# Ighv1-9 – Immunoglobulin heavy variable V1-9 in Mus musculus [A0A0A6YW37]

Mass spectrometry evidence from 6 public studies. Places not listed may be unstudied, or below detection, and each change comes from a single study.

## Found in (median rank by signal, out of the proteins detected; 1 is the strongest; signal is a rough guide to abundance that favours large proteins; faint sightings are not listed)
blood plasma — rank 230 of 340 (3 studies, 180 to 500)
spleen — rank 4300 of 8300 (1 study)
thoracic aorta — rank 5100 of 7900 (1 study)

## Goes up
12 days after Trypanosoma brucei brucei infection vs before infection, in haptoglobin-knockout mice, in blood plasma of haptoglobin-knockout mice: 9.6× (n=3)
CDAHFD vs regular chow, in liver of mice: 2.3× (n=6)